## argH, Argininosuccinate lyase in Streptomyces coelicolor

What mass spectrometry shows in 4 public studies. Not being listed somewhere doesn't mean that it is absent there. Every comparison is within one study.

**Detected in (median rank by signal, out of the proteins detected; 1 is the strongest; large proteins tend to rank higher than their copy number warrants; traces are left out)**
• cultured cells; no. 750 of 1800 (3 studies, 260 to 880)

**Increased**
• strain 2H1I vs wild type [Streptomyces coelicolor colonies grown on SFM agar]: 25x (n=3)
• strain 9H1A vs wild type [Streptomyces coelicolor colonies grown on SFM agar]: 24x (n=3)
• atrA overexpression vs empty vector, both in scbA deletion strain, 27 h [Streptomyces coelicolor A3(2) scbA deletion strains grown on solid 79NG medium]: 3.2x (n=3)

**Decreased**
• 65 h vs 33 h after inoculation (after vs before phosphate depletion) [mycelium of Streptomyces coelicolor M1152 from batch fermentations]: 1.9x (n=3)